# U2A Probable U2 small nuclear ribonucleoprotein A', Drosophila melanogaster

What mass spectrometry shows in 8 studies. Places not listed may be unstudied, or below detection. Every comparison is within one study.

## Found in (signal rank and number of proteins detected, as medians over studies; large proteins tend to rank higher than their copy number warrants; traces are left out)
* prepupa [rank 1800 of 6900 (1 study)]
* preblastoderm embryo extract [rank 1200 of 2500 (1 study)]
* head [rank 3100 of 5800 (2 studies, 3000 to 3100)]
* testis [rank 3200 of 5700 (1 study)]

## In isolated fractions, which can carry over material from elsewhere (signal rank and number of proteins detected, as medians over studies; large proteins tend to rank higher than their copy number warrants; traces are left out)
* embryo, nucleus [rank 210 of 3600 (1 study)]
* L2-4 cells, chromatin [rank 860 of 3400 (1 study)]
* L2-4 cells, soluble nuclear extract [rank 930 of 3800 (1 study)]

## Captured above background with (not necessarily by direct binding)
* anti-HA pull-downs from wing imaginal discs of third-instar Drosophila melanogaster larvae; SmD3::HA pull-down vs no-tag control: 6.1-fold (n=4)